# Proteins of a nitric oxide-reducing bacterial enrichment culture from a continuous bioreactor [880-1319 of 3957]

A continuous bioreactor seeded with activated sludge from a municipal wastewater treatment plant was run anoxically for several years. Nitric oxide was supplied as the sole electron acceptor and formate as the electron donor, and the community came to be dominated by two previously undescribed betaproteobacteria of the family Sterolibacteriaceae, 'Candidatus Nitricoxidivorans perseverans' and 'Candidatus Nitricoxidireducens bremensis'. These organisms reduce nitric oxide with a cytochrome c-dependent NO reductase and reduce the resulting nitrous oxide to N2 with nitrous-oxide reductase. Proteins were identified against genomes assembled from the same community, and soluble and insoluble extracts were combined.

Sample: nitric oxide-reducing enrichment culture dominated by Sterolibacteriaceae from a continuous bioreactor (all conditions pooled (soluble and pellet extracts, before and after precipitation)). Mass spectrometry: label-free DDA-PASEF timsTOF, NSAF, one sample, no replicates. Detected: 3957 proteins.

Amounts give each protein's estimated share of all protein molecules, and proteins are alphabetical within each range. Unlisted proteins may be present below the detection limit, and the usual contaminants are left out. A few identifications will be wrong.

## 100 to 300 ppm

| gene or accession | protein |
| --- | --- |
| OEL20_00030 | adenosylhomocysteinase [bin2] |
| OEL20_00710 | TolC family outer membrane protein [bin2] |
| OEL20_03835 | cbb3-type cytochrome c oxidase subunit I [bin2] |
| OEL20_06225 | 4-hydroxy-tetrahydrodipicolinate reductase [bin2] |
| OEL20_06275 | molecular chaperone DnaK [bin2] |
| OEL20_06430 | transcription termination factor Rho [bin2] |
| OEL20_07670 | hypothetical protein [bin2] |
| OEL20_08425 | outer membrane lipid asymmetry maintenance protein MlaD [bin2] |
| OEL20_08815 | sulfate adenylyltransferase [bin2] |
| OEL20_08850 | FAD-dependent oxidoreductase [bin2] |
| OEL20_09430 | bifunctional phosphoribosylaminoimidazolecarboxamide formyltransferase/IMP cyclohydrolase [bin2] |
| OEL20_11010 | pyrimidine/purine nucleoside phosphorylase [bin2] |
| OEL20_11520 | 50S ribosomal protein L17 [bin2] |
| OEL20_11575 | 50S ribosomal protein L18 [bin2] |
| OEL20_11590 | 30S ribosomal protein S14 [bin2] |
| OEL20_11640 | 50S ribosomal protein L2 [bin2] |
| OEL20_11655 | 50S ribosomal protein L3 [bin2] |
| OEL20_14135 | acetate--CoA ligase [bin2] |
| OEL20_14480 | Rne/Rng family ribonuclease [bin2] |
| OEL20_14795 | polyribonucleotide nucleotidyltransferase [bin2] |
| OEL20_17315 | OmpA family protein [bin2] |
| OEL20_19505 | 30S ribosomal protein S2 [bin2] |
| OEL49_00170 | nickel-dependent hydrogenase large subunit [bin7] |
| OEL49_00335 | NADH-quinone oxidoreductase subunit NuoI [bin7] |
| OEL49_00520 | methyl-accepting chemotaxis protein [bin7] |
| OEL49_01670 | SCO family protein [bin7] |
| OEL49_02590 | PilC/PilY family type IV pilus protein [bin7] |
| OEL49_02860 | cold-shock protein [bin7] |
| OEL49_04235 | OmpA family protein [bin7] |
| OEL49_07620 | succinate--CoA ligase subunit alpha [bin7] |
| OEL49_07625 | ADP-forming succinate--CoA ligase subunit beta [bin7] |
| OEL49_11650 | translation elongation factor Ts [bin7] |
| OEL49_11775 | polyribonucleotide nucleotidyltransferase [bin7] |
| OEL49_13510 | 30S ribosomal protein S13 [bin7] |
| OEL49_13540 | 30S ribosomal protein S5 [bin7] |
| OEL49_13575 | 50S ribosomal protein L14 [bin7] |
| OEL49_13610 | 50S ribosomal protein L2 [bin7] |
| OEL49_13645 | 30S ribosomal protein S7 [bin7] |
| OEL49_14230 | peptidoglycan-associated lipoprotein Pal [bin7] |
| OEL49_14860 | type IV pilus twitching motility protein PilT [bin7] |
| OEL49_15195 | IscS subfamily cysteine desulfurase [bin7] |
| OEL53_02985 | Sec-dependent nitrous-oxide reductase [bin8] |
| OEL53_02995 | c-type cytochrome [bin8] |
| OEL53_03890 | nitrate reductase catalytic subunit NapA [bin8] |
| OEL53_11295 | 30S ribosomal protein S3 [bin8] |
| OEL83_00255 | DegQ family serine endoprotease [bin3] |
| OEL83_01360 | cold shock domain-containing protein [bin3] |
| OEL83_01790 | OmpP1/FadL family transporter [bin3] |
| OEL83_02330 | integration host factor subunit beta [bin3] |
| OEL83_02420 | F0F1 ATP synthase subunit epsilon [bin3] |
| OEL83_02510 | 50S ribosomal protein L34 [bin3] |
| OEL83_03075 | H-NS histone family protein [bin3] |
| OEL83_05155 | hypothetical protein [bin3] |
| OEL83_06610 | 4Fe-4S dicluster domain-containing protein [bin3] |
| OEL83_07860 | malate dehydrogenase [bin3] |
| OEL83_07885 | TRAP transporter substrate-binding protein [bin3] |
| OEL83_08855 | NAD(P)/FAD-dependent oxidoreductase [bin3] |
| OEL83_09040 | hypothetical protein [bin3] |
| OEL83_10095 | TRAP transporter substrate-binding protein DctP [bin3] |
| OEL83_11225 | DedA family protein [bin3] |
| OEL83_11730 | TRAP transporter substrate-binding protein [bin3] |
| OEL83_13250 | ABC transporter substrate-binding protein [bin3] |
| OEL83_13850 | rubrerythrin family protein [bin3] |
| OEL83_14420 | TRAP transporter substrate-binding protein [bin3] |
| OEL83_15170 | ABC transporter substrate-binding protein [bin3] |
| OEL83_15425 | hypothetical protein [bin3] |
| OEL83_16105 | iron-sulfur cluster repair di-iron protein [bin3] |
| OEL83_17200 | PxxKW family cysteine-rich protein [bin3] |
| OEL83_17400 | propionyl-CoA synthetase [bin3] |
| OEL83_17500 | rhodanese-like domain-containing protein [bin3] |
| OEL83_17595 | ammonia-forming cytochrome c nitrite reductase [bin3] |
| OEL83_17875 | 4Fe-4S dicluster domain-containing protein [bin3] |
| OEL83_18505 | formate--tetrahydrofolate ligase [bin3] |
| OEL83_19490 | FAD-binding protein [bin3] |
| OEL83_19605 | 50S ribosomal protein L3 [bin3] |
| OEL83_19635 | 30S ribosomal protein S3 [bin3] |
| OEL83_19645 | 50S ribosomal protein L29 [bin3] |
| OEL83_19655 | 50S ribosomal protein L14 [bin3] |
| OEL83_19820 | FKBP-type peptidyl-prolyl cis-trans isomerase [bin3] |
| OEL83_19915 | hypothetical protein [bin3] |
| OEL83_20055 | 50S ribosomal protein L19 [bin3] |
| OEL83_20235 | molecular chaperone DnaK [bin3] |
| OEL83_20360 | 30S ribosomal protein S9 [bin3] |
| OEL83_20640 | anaerobic carbon-monoxide dehydrogenase catalytic subunit [bin3] |
| OEL83_20655 | dihydropteroate synthase [bin3] |
| OEL83_20740 | RNA polymerase-binding protein DksA [bin3] |
| OEL86_00715 | glutathione S-transferase N-terminal domain-containing protein [bin6] |
| OEL86_01365 | outer membrane protein assembly factor BamA [bin6] |
| OEL86_01390 | ribosome recycling factor [bin6] |
| OEL86_01560 | acetate--CoA ligase [bin6] |
| OEL86_02505 | 4Fe-4S dicluster domain-containing protein [bin6] |
| OEL86_02865 | hypothetical protein [bin6] |
| OEL86_03610 | NADH-quinone oxidoreductase subunit NuoI [bin6] |
| OEL86_04420 | polyribonucleotide nucleotidyltransferase [bin6] |
| OEL86_06600 | type I glutamate--ammonia ligase [bin6] |
| OEL86_08645 | sulfate adenylyltransferase [bin6] |
| OEL86_08725 | hypothetical protein [bin6] |
| OEL86_08765 | FHA domain-containing protein [bin6] |
| OEL86_09700 | adenylosuccinate synthase [bin6] |
| OEL86_11320 | HU family DNA-binding protein [bin6] |
| OEL86_12000 | IMP dehydrogenase [bin6] |
| OEL86_15700 | IscS subfamily cysteine desulfurase [bin6] |
| OEL86_16810 | Rne/Rng family ribonuclease [bin6] |
| OEL86_17230 | 30S ribosomal protein S14 [bin6] |
| OEL86_17245 | 50S ribosomal protein L18 [bin6] |
| OEL86_17260 | 50S ribosomal protein L15 [bin6] |
| OEL86_18915 | bifunctional phosphoribosylaminoimidazolecarboxamide formyltransferase/IMP cyclohydrolase [bin6] |
| OEL88_00475 | 50S ribosomal protein L17 [bin5] |
| OEL88_00515 | 50S ribosomal protein L15 [bin5] |
| OEL88_00535 | 50S ribosomal protein L6 [bin5] |
| OEL88_00600 | 50S ribosomal protein L23 [bin5] |
| OEL88_00605 | 50S ribosomal protein L4 [bin5] |
| OEL88_00665 | 50S ribosomal protein L11 [bin5] |
| OEL88_01210 | serine hydroxymethyltransferase [bin5] |
| OEL88_01560 | 30S ribosomal protein S21 [bin5] |
| OEL88_01575 | RNA polymerase sigma factor RpoD [bin5] |
| OEL88_03830 | nitrate reductase cytochrome c-type subunit [bin5] |
| OEL88_04170 | rod shape-determining protein [bin5] |
| OEL88_04630 | F0F1 ATP synthase subunit beta [bin5] |
| OEL88_05845 | molecular chaperone DnaK [bin5] |
| OEL88_05860 | tetratricopeptide repeat protein [bin5] |
| OEL88_06680 | NAD(P)/FAD-dependent oxidoreductase [bin5] |
| OEL88_06700 | 50S ribosomal protein L28 [bin5] |
| OEL88_07135 | ethylbenzene dehydrogenase-related protein [bin5] |
| OEL88_07260 | thioredoxin-disulfide reductase [bin5] |
| OEL88_07305 | rhodanese-like domain-containing protein [bin5] |
| OEL88_07410 | cytochrome-c oxidase, cbb3-type subunit III [bin5] |
| OEL88_07420 | cytochrome-c oxidase, cbb3-type subunit II [bin5] |
| OEL88_07580 | 30S ribosomal protein S16 [bin5] |
| OEL88_07625 | 2-isopropylmalate synthase [bin5] |
| OEL88_07755 | hydrogenase iron-sulfur subunit [bin5] |
| OEL88_07825 | sulfate adenylyltransferase [bin5] |
| OEL88_07940 | pilin [bin5] |
| OEL88_08225 | phosphoribosyl-AMP cyclohydrolase [bin5] |
| OEL88_08245 | imidazoleglycerol-phosphate dehydratase HisB [bin5] |
| OEL88_08275 | ATP phosphoribosyltransferase [bin5] |
| OEL88_08435 | phasin family protein [bin5] |
| OEL88_10605 | translation initiation factor IF-2 [bin5] |
| OEL88_11050 | FtsH protease activity modulator HflK [bin5] |
| OEL88_11465 | carboxylating nicotinate-nucleotide diphosphorylase [bin5] |
| OEL88_11940 | preprotein translocase subunit SecA [bin5] |
| OEL88_12620 | YbaB/EbfC family nucleoid-associated protein [bin5] |
| OEL88_12775 | methyl-accepting chemotaxis protein [bin5] |
| OEL88_13000 | S41 family peptidase [bin5] |
| OEL88_13485 | type I glutamate--ammonia ligase [bin5] |
| OEL88_14440 | hydroxymethylbilane synthase [bin5] |
| OEL88_14775 | bifunctional methylenetetrahydrofolate dehydrogenase/methenyltetrahydrofolate cyclohydrolase FolD [bin5] |
| OEL88_14940 | translation initiation factor IF-3 [bin5] |
| OEL88_15970 | Re/Si-specific NAD(P)(+) transhydrogenase subunit beta [bin5] |
| OEL90_00025 | cold-shock protein [bin4] |
| OEL90_00625 | DUF3798 domain-containing protein [bin4] |
| OEL90_06370 | AbrB/MazE/SpoVT family DNA-binding domain-containing protein [bin4] |
| OEL90_10730 | cold-shock protein [bin4] |
| OEL90_14660 | 50S ribosomal protein L7/L12 [bin4] |
| OHM77_00075 | BREX system P-loop protein BrxC [bin1] |
| OHM77_00225 | PAS domain S-box protein [bin1] |
| OHM77_00230 | response regulator [bin1] |
| OHM77_00240 | GTPase domain-containing protein [bin1] |
| OHM77_00265 | molecular chaperone HtpG [bin1] |
| OHM77_00275 | GspE/PulE family protein [bin1] |
| OHM77_00300 | replicative DNA helicase [bin1] |
| OHM77_00375 | Response regulatory domain-containing protein |
| OHM77_00410 | pyridoxal phosphate-dependent aminotransferase [bin1] |
| OHM77_00420 | threonine synthase [bin1] |
| OHM77_00615 | PepSY domain-containing protein [bin1] |
| OHM77_00625 | DUF2282 domain-containing protein |
| OHM77_00825 | efflux RND transporter permease subunit [bin1] |
| OHM77_01265 | helix-turn-helix domain-containing protein [bin1] |
| OHM77_01370 | NAD(P)H-hydrate dehydratase [bin1] |
| OHM77_01380 | RnfABCDGE type electron transport complex subunit G [bin1] |
| OHM77_01400 | electron transport complex subunit RsxC [bin1] |
| OHM77_01450 | DNA polymerase III subunit gamma/tau [bin1] |
| OHM77_01560 | Formylmethanofuran dehydrogenase subunit E domain-containing protein |
| OHM77_01580 | cysteine synthase CysM [bin1] |
| OHM77_01610 | type I-C CRISPR-associated protein Cas8c/Csd1 [bin1] |
| OHM77_01705 | response regulator [bin1] |
| OHM77_01725 | DNA recombination protein RmuC [bin1] |
| OHM77_01740 | molybdopterin molybdotransferase MoeA [bin1] |
| OHM77_01770 | cell division protein ZipA C-terminal FtsZ-binding domain-containing protein [bin1] |
| OHM77_01830 | AsmA family protein |
| OHM77_02035 | Uncharacterized protein |
| OHM77_02055 | Uncharacterized protein |
| OHM77_02075 | LuxR C-terminal-related transcriptional regulator [bin1] |
| OHM77_02135 | ATP-binding protein [bin1] |
| OHM77_02175 | sulfotransferase [bin1] |
| OHM77_02220 | nucleotide sugar dehydrogenase [bin1] |
| OHM77_02320 | YciI family protein [bin1] |
| OHM77_02335 | phosphoribosylformylglycinamidine synthase [bin1] |
| OHM77_02365 | MlaD family protein [bin1] |
| OHM77_02370 | electron transfer flavoprotein subunit beta/FixA family protein [bin1] |
| OHM77_02450 | caspase family protein [bin1] |
| OHM77_02460 | substrate-binding domain-containing protein [bin1] |
| OHM77_02490 | 2-C-methyl-D-erythritol 4-phosphate cytidylyltransferase [bin1] |
| OHM77_02645 | UDP-3-O-(3-hydroxymyristoyl)glucosamine N-acyltransferase [bin1] |
| OHM77_02655 | acyl-ACP--UDP-N-acetylglucosamine O-acyltransferase [bin1] |
| OHM77_02675 | TonB-dependent receptor [bin1] |
| OHM77_02685 | NfeD family protein [bin1] |
| OHM77_02700 | type II toxin-antitoxin system RatA family toxin [bin1] |
| OHM77_02720 | glutamine-hydrolyzing GMP synthase [bin1] |
| OHM77_02975 | HU family DNA-binding protein [bin1] |
| OHM77_03045 | CTP synthase [bin1] |
| OHM77_03050 | 3-deoxy-8-phosphooctulonate synthase [bin1] |
| OHM77_03060 | cell division protein FtsB [bin1] |
| OHM77_03080 | diguanylate cyclase response regulator [bin1] |
| OHM77_03095 | ATP phosphoribosyltransferase [bin1] |
| OHM77_03115 | class I SAM-dependent methyltransferase [bin1] |
| OHM77_03150 | FecR domain-containing protein [bin1] |
| OHM77_03185 | endolytic transglycosylase MltG [bin1] |
| OHM77_03200 | PilZ domain-containing protein [bin1] |
| OHM77_03275 |  |
| OHM77_03280 | ribonuclease III [bin1] |
| OHM77_03310 | RseA family anti-sigma factor [bin1] |
| OHM77_03320 | L-aspartate oxidase [bin1] |
| OHM77_03385 | S49 family peptidase [bin1] |
| OHM77_03440 | nitroreductase family protein [bin1] |
| OHM77_03460 | sensor domain-containing diguanylate cyclase [bin1] |
| OHM77_03620 | NAD(P)/FAD-dependent oxidoreductase [bin1] |
| OHM77_03675 | Cytochrome c domain-containing protein |
| OHM77_03695 | arsenate reductase ArsC [bin1] |
| OHM77_03715 | molecular chaperone TorD family protein [bin1] |
| OHM77_03800 | hydrolase [bin1] |
| OHM77_03860 | 30S ribosomal protein S12 methylthiotransferase RimO [bin1] |
| OHM77_03895 | ribonuclease R [bin1] |
| OHM77_03955 | histidine--tRNA ligase [bin1] |
| OHM77_03960 | flavodoxin-dependent (E)-4-hydroxy-3-methylbut-2-enyl-diphosphate synthase [bin1] |
| OHM77_04000 | PilT/PilU family type 4a pilus ATPase [bin1] |
| OHM77_04005 | succinyl-diaminopimelate desuccinylase [bin1] |
| OHM77_04050 | 30S ribosome-binding factor RbfA [bin1] |
| OHM77_04065 | ribosome maturation factor RimP [bin1] |
| OHM77_04075 | SMC-Scp complex subunit ScpB [bin1] |
| OHM77_04085 | tryptophan--tRNA ligase [bin1] |
| OHM77_04100 | PHP domain-containing protein [bin1] |
| OHM77_04115 | ISC system 2Fe-2S type ferredoxin [bin1] |
| OHM77_04120 | Fe-S protein assembly chaperone HscA [bin1] |
| OHM77_04150 | Fe-S cluster assembly transcriptional regulator IscR [bin1] |
| OHM77_04165 | inositol monophosphatase [bin1] |
| OHM77_04230 | succinate dehydrogenase flavoprotein subunit [bin1] |
| OHM77_04270 | ADP-glyceromanno-heptose 6-epimerase [bin1] |
| OHM77_04280 | UDP-glucose/GDP-mannose dehydrogenase family protein [bin1] |
| OHM77_04310 | 3-phosphoshikimate 1-carboxyvinyltransferase [bin1] |
| OHM77_04320 | type II toxin-antitoxin system HicA family toxin [bin1] |
| OHM77_04330 | DUF2442 domain-containing protein [bin1] |
| OHM77_04340 | histidinol-phosphate transaminase [bin1] |
| OHM77_04345 | prephenate dehydratase [bin1] |
| OHM77_04375 | bifunctional 2-polyprenyl-6-hydroxyphenol methylase/3-demethylubiquinol 3-O-methyltransferase UbiG [bin1] |
| OHM77_04540 | histidine kinase [bin1] |
| OHM77_04585 | type II toxin-antitoxin system prevent-host-death family antitoxin [bin1] |
| OHM77_04625 | peptide chain release factor 2 [bin1] |
| OHM77_04630 | type II toxin-antitoxin system prevent-host-death family antitoxin [bin1] |
| OHM77_04675 | glutamate--tRNA ligase [bin1] |
| OHM77_04710 | DUF927 domain-containing protein [bin1] |
| OHM77_04855 | 3-isopropylmalate dehydrogenase [bin1] |
| OHM77_04940 | response regulator [bin1] |
| OHM77_04965 | TIGR02281 family clan AA aspartic protease [bin1] |
| OHM77_04990 | ornithine carbamoyltransferase [bin1] |
| OHM77_05145 | serine--tRNA ligase [bin1] |
| OHM77_05195 | SCO family protein [bin1] |
| OHM77_05210 | outer membrane lipoprotein chaperone LolA [bin1] |
| OHM77_05250 | molecular chaperone DnaJ [bin1] |
| OHM77_05365 | 2Fe-2S iron-sulfur cluster-binding protein [bin1] |
| OHM77_05395 | diguanylate cyclase [bin1] |
| OHM77_05400 | dTDP-glucose 4,6-dehydratase [bin1] |
| OHM77_05405 | glucose-1-phosphate thymidylyltransferase RfbA [bin1] |
| OHM77_05505 | flagellar motor switch protein FliG [bin1] |
| OHM77_05545 | flagellar biosynthetic protein FliO [bin1] |
| OHM77_05635 | flagellar protein FlgN [bin1] |
| OHM77_05650 | RNA polymerase sigma factor FliA [bin1] |
| OHM77_05700 | flagellar motor protein MotB [bin1] |
| OHM77_05780 | RsmB/NOP family class I SAM-dependent RNA methyltransferase [bin1] |
| OHM77_05790 | phosphoribosylglycinamide formyltransferase [bin1] |
| OHM77_05970 | HlyD family type I secretion periplasmic adaptor subunit [bin1] |
| OHM77_05980 | nitrite reductase [bin1] |
| OHM77_06060 | YtkA-like domain-containing protein |
| OHM77_06085 | response regulator [bin1] |
| OHM77_06200 | protein translocase subunit SecF [bin1] |
| OHM77_06225 | tRNA 2-thiouridine(34) synthase MnmA [bin1] |
| OHM77_06235 | NUDIX hydrolase [bin1] |
| OHM77_06240 | branched-chain amino acid transaminase [bin1] |
| OHM77_06340 | argininosuccinate lyase [bin1] |
| OHM77_06370 | uroporphyrinogen-III C-methyltransferase [bin1] |
| OHM77_06385 | ORF6N domain-containing protein [bin1] |
| OHM77_06460 | 4-hydroxythreonine-4-phosphate dehydrogenase PdxA [bin1] |
| OHM77_06515 | phosphoglycerate kinase [bin1] |
| OHM77_06530 | phosphoribulokinase [bin1] |
| OHM77_06570 | amino-acid N-acetyltransferase [bin1] |
| OHM77_06585 | ribose-5-phosphate isomerase RpiA [bin1] |
| OHM77_06595 | pyruvate dehydrogenase (acetyl-transferring), homodimeric type [bin1] |
| OHM77_06620 | phosphomannomutase/phosphoglucomutase [bin1] |
| OHM77_06700 | Do family serine endopeptidase [bin1] |
| OHM77_06725 | phosphoribosyl-ATP diphosphatase [bin1] |
| OHM77_06730 | phosphoribosyl-AMP cyclohydrolase [bin1] |
| OHM77_06805 | ABC transporter ATP-binding protein [bin1] |
| OHM77_06830 | ATPase, T2SS/T4P/T4SS family [bin1] |
| OHM77_06840 | Uncharacterized protein |
| OHM77_06850 | DUF5666 domain-containing protein |
| OHM77_06900 | 4-hydroxy-3-polyprenylbenzoate decarboxylase [bin1] |
| OHM77_06905 | DUF47 family protein [bin1] |
| OHM77_06970 | DUF485 domain-containing protein [bin1] |
| OHM77_06975 | cation acetate symporter [bin1] |
| OHM77_07340 | DUF615 domain-containing protein [bin1] |
| OHM77_07345 | molybdopterin adenylyltransferase [bin1] |
| OHM77_07360 | thymidylate synthase [bin1] |
| OHM77_07420 | DUF1926 domain-containing protein [bin1] |
| OHM77_07425 | alpha-glucan family phosphorylase [bin1] |
| OHM77_07430 | glucose-6-phosphate isomerase [bin1] |
| OHM77_07445 | ParA family protein [bin1] |
| OHM77_07475 | methionine--tRNA ligase [bin1] |
| OHM77_07510 | TonB-dependent receptor |
| OHM77_07570 | leucine--tRNA ligase [bin1] |
| OHM77_07650 | 1-acyl-sn-glycerol-3-phosphate acyltransferase [bin1] |
| OHM77_07655 | D-glycero-beta-D-manno-heptose 1,7-bisphosphate 7-phosphatase [bin1] |
| OHM77_07660 | glycine--tRNA ligase subunit beta [bin1] |
| OHM77_07685 | PhoH family protein [bin1] |
| OHM77_07815 | thiazole synthase [bin1] |
| OHM77_07860 | TonB family protein [bin1] |
| OHM77_07870 | monofunctional biosynthetic peptidoglycan transglycosylase [bin1] |
| OHM77_07880 | c-type cytochrome [bin1] |
| OHM77_07900 | response regulator [bin1] |
| OHM77_07920 | Hpt domain-containing protein [bin1] |
| OHM77_07940 | YqgE/AlgH family protein [bin1] |
| OHM77_07955 | dihydroorotase [bin1] |
| OHM77_07970 | pyrroline-5-carboxylate reductase [bin1] |
| OHM77_08040 | ribonuclease G [bin1] |
| OHM77_08045 | CZB domain-containing protein [bin1] |
| OHM77_08100 | efflux RND transporter periplasmic adaptor subunit [bin1] |
| OHM77_08115 | cell division protein ZapB [bin1] |
| OHM77_08160 | EVE domain-containing protein [bin1] |
| OHM77_08200 | nitrite reductase [bin1] |
| OHM77_08250 | bifunctional phosphoserine phosphatase/homoserine phosphotransferase ThrH [bin1] |
| OHM77_08265 | Uncharacterized protein |
| OHM77_08390 | Trk system potassium transporter TrkA [bin1] |
| OHM77_08440 | homoserine O-acetyltransferase [bin1] |
| OHM77_08535 | tetratricopeptide repeat protein [bin1] |
| OHM77_08550 | pantetheine-phosphate adenylyltransferase [bin1] |
| OHM77_09000 | HyaD/HybD family hydrogenase maturation endopeptidase [bin1] |
| OHM77_09150 | carbohydrate kinase family protein [bin1] |
| OHM77_09170 | glycosyltransferase family 9 protein [bin1] |
| OHM77_09210 | DNA topoisomerase (ATP-hydrolyzing) subunit B [bin1] |
| OHM77_09220 | chromosomal replication initiator protein DnaA [bin1] |
| OHM77_09240 | membrane protein insertase YidC [bin1] |
| OHM77_09260 | ParA family protein [bin1] |
| OHM77_09295 | F0F1 ATP synthase subunit delta [bin1] |
| OHM77_09320 | PAS domain S-box protein [bin1] |
| OHM77_09335 | bifunctional demethylmenaquinone methyltransferase/2-methoxy-6-polyprenyl-1,4-benzoquinol methylase UbiE [bin1] |
| OHM77_09380 | HIT family protein [bin1] |
| OHM77_09385 | nitrous oxide reductase family maturation protein NosD [bin1] |
| OHM77_09580 | rod shape-determining protein MreC [bin1] |
| OHM77_09595 | Asp-tRNA(Asn)/Glu-tRNA(Gln) amidotransferase subunit GatA [bin1] |
| OHM77_09610 | orotate phosphoribosyltransferase [bin1] |
| OHM77_09635 | NAD-dependent succinate-semialdehyde dehydrogenase [bin1] |
| OHM77_09665 | cytochrome C [bin1] |
| OHM77_09705 | protein disulfide oxidoreductase [bin1] |
| OHM77_09715 | methionine synthase [bin1] |
| OHM77_09780 | LPS export ABC transporter ATP-binding protein [bin1] |
| OHM77_09885 | NAD(P)H-dependent oxidoreductase subunit E [bin1] |
| OHM77_09925 | spermidine/putrescine ABC transporter substrate-binding protein [bin1] |
| OHM77_10220 | glycosyltransferase family 4 protein [bin1] |
| OHM77_10250 | DUF4254 domain-containing protein [bin1] |
| OHM77_10290 | TIGR00730 family Rossman fold protein [bin1] |
| OHM77_10380 | type II toxin-antitoxin system Phd/YefM family antitoxin [bin1] |
| OHM77_10395 | GNAT family N-acetyltransferase [bin1] |
| OHM77_10400 | SDR family oxidoreductase [bin1] |
| OHM77_10415 | polysaccharide biosynthesis protein [bin1] |
| OHM77_10425 | NAD-dependent epimerase/dehydratase family protein [bin1] |
| OHM77_10430 | B12-binding domain-containing radical SAM protein [bin1] |
| OHM77_10460 | NAD-dependent epimerase/dehydratase family protein [bin1] |
| OHM77_10485 | B12-binding domain-containing radical SAM protein [bin1] |
| OHM77_10505 | glycosyltransferase family 2 protein [bin1] |
| OHM77_10570 | SDR family oxidoreductase [bin1] |
| OHM77_10580 | UDP-N-acetylglucosamine 2-epimerase (non-hydrolyzing) [bin1] |
| OHM77_10840 | Uncharacterized protein |
| OHM77_10860 | metalloregulator ArsR/SmtB family transcription factor [bin1] |
| OHM77_10910 | hypothetical protein [under95] |
| OHM77_10930 | AAA family ATPase [bin1] |
| OHM77_10950 | PilN domain-containing protein [bin1] |
| OHM77_10955 | agglutinin biogenesis protein MshI [bin1] |
| OHM77_11050 | type II secretion system F family protein [bin1] |
| OHM77_11055 | type IV-A pilus assembly ATPase PilB [bin1] |
| OHM77_11080 | HlyC/CorC family transporter [bin1] |
| OHM77_11100 | proline--tRNA ligase [bin1] |
| OHM77_11130 | N-acetyl-gamma-glutamyl-phosphate reductase [bin1] |
| OHM77_11160 | tyrosine--tRNA ligase [bin1] |
| OHM77_11190 | glutamate 5-kinase [bin1] |
| OHM77_11260 | bifunctional diaminohydroxyphosphoribosylaminopyrimidine deaminase/5-amino-6-(5-phosphoribosylamino)uracil reductase RibD [bin1] |
| OHM77_11290 | Holliday junction branch migration DNA helicase RuvB [bin1] |
| OHM77_11330 | EAL domain-containing protein [bin1] |
| OHM77_11405 | ATP-dependent protease ATPase subunit HslU [bin1] |
| OHM77_11420 | efflux RND transporter periplasmic adaptor subunit [bin1] |
| OHM77_11430 | iron donor protein CyaY [bin1] |
| OHM77_11435 | penicillin-binding protein 1A [bin1] |
| OHM77_11470 | 3-dehydroquinate synthase [bin1] |
| OHM77_11480 | glutamate synthase-related protein [bin1] |
| OHM77_11785 | PPi-type phosphoenolpyruvate carboxykinase lobe 2 domain-containing protein |
| OHM77_11825 | trehalose-6-phosphate synthase [bin1] |
| OHM77_11840 | SCO family protein [bin1] |
| OHM77_11860 | protease HtpX [bin1] |
| OHM77_11915 | caspase family protein [bin1] |
| OHM77_11925 | D-glycero-beta-D-manno-heptose 1-phosphate adenylyltransferase [bin1] |
| OHM77_11955 | dihydroorotase [bin1] |
| OHM77_11990 | UDP-N-acetylmuramoyl-L-alanyl-D-glutamate--2, 6-diaminopimelate ligase [bin1] |
| OHM77_12040 | cell division protein FtsZ [bin1] |
| OHM77_12070 | S-methyl-5-thioribose-1-phosphate isomerase [bin1] |
| OHM77_12140 | response regulator [bin1] |
| OHM77_12165 | anthranilate phosphoribosyltransferase [bin1] |
| OHM77_12170 | aminodeoxychorismate/anthranilate synthase component II [bin1] |
| OHM77_12195 | bifunctional glutamate N-acetyltransferase/amino-acid acetyltransferase ArgJ [bin1] |
| OHM77_12215 | metalloprotease TldD [bin1] |
| OHM77_12245 | carbonate dehydratase [bin1] |
| OHM77_12375 | 3',5'-cyclic-nucleotide phosphodiesterase [bin1] |
| OHM77_12390 | GAF domain-containing protein [bin1] |
| OHM77_12445 | histidine phosphatase family protein [bin1] |
| OHM77_12470 | ABC transporter ATP-binding protein [bin1] |
| OHM77_12510 | YkgJ family cysteine cluster protein [bin1] |
| OHM77_12540 | Uncharacterized protein |
| OHM77_12565 | DsrE/DsrF/DrsH-like family protein [bin1] |
| OHM77_12600 | valine--tRNA ligase [bin1] |
| OHM77_12635 | DUF3619 family protein [bin1] |
| OHM77_12650 | acetolactate synthase small subunit [bin1] |
| OHM77_12720 | GTP cyclohydrolase FolE2 [bin1] |
| OHM77_12725 | 1-deoxy-D-xylulose-5-phosphate synthase [bin1] |
| OHM77_12790 | CoB--CoM heterodisulfide reductase iron-sulfur subunit B family protein [bin1] |
| OHM77_12795 | 4Fe-4S binding protein [bin1] |
| OHM77_12830 | 4Fe-4S dicluster domain-containing protein [bin1] |
| OHM77_12890 | bifunctional riboflavin kinase/FAD synthetase [bin1] |
| OHM77_12905 | 4-hydroxy-3-methylbut-2-enyl diphosphate reductase [bin1] |
| OHM77_13000 | universal stress protein [bin1] |
| OHM77_13070 | YdbL family protein [bin1] |
| OHM77_13075 | SCO family protein [bin1] |
| OHM77_13100 | HigA family addiction module antitoxin [bin1] |
| OHM77_13105 | FAD-binding oxidoreductase [bin1] |
| OHM77_13180 | heavy metal translocating P-type ATPase [bin1] |
| OHM77_13190 | NAD+ synthase [bin1] |
| OHM77_13270 | carbamoyl-phosphate synthase large subunit [bin1] |
| OHM77_13280 | YhbY family RNA-binding protein [bin1] |
| OHM77_13290 | ATP-dependent zinc metalloprotease FtsH [bin1] |
| OHM77_13370 | preprotein translocase subunit SecG [bin1] |
| OHM77_13385 | NADH-quinone oxidoreductase subunit B [bin1] |
| OHM77_13475 | phenylalanine--tRNA ligase subunit beta [bin1] |
| OHM77_13485 | MerR family transcriptional regulator [bin1] |
| OHM77_13690 | BREX system P-loop protein BrxC [bin1] |